**Rattus norvegicus Alkaline phosphatase, tissue-nonspecific isozyme (Alpl) [P08289]**

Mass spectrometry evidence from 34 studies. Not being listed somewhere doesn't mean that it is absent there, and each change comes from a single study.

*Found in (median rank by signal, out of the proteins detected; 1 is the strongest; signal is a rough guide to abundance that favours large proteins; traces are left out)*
cochlea | #270 of 2000 (1 study)
periodontal ligament | #86 of 190 (1 study)
urine | #330 of 1900 (1 study)
kidney tubules | #760 of 5900 (1 study)
glomerulus | #970 of 6200 (1 study)
kidney | #850 of 4000 (6 studies, 520 to 1600)
bronchoalveolar lavage fluid | #300 of 470 (1 study)
bone marrow mesenchymal stromal cells | #1400 of 7300 (1 study)
RCS cells | #970 of 3400 (1 study)
lung | #1300 of 5100 (3 studies, 830 to 1300)
trigeminal ganglion | #1500 of 4800 (1 study)
neurointermediate lobe of pituitary | #2000 of 7400 (2 studies, 1900 to 2000)
prostate | #1500 of 3900 (1 study)
left atrium | #1800 of 5600 (1 study)
submandibular gland | #1800 of 4700 (1 study)
right atrium | #2100 of 5700 (1 study)
testis | #1600 of 3000 (4 studies, 1100 to 1800)
heart left ventricle | #1900 of 3900 (1 study)
left ventricle | #2300 of 5400 (1 study)
heart | #2100 of 4200 (7 studies, 560 to 2900)
heart primordium | #2900 of 7200 (1 study)
lateral septum | #2100 of 3800 (1 study)
right ventricle | #2500 of 5300 (1 study)
Sertoli cells | #2300 of 4400 (1 study)
spinal cord | #3000 of 5500 (2 studies, 2600 to 3300)
hippocampus | #4600 of 8500 (2 studies, 4200 to 4900)
frontal cortex | #4400 of 6700 (1 study)

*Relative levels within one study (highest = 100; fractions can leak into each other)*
kidney 100, lung 34, testis 19, heart 17, down to liver 4
kidney 100, lung 41, testis 30

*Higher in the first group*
Torin1 vs untreated, Fam134a knockout — rat RCS chondrosarcoma cells — 1.6-fold (n=4)

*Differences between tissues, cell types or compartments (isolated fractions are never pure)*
kidney vs lung — Rattus norvegicus — 3.1-fold higher (n=8, technical repeats)
kidney vs liver — Rattus norvegicus — quantified only in kidney (n=3)
tubules vs glomeruli, after ex vivo perifusion — Rattus norvegicus — 2-fold higher (n=3)
lung vs kidney — Rattus norvegicus — 2.6-fold lower (n=4)
testis vs kidney — Rattus norvegicus — 3.2-fold lower (n=4)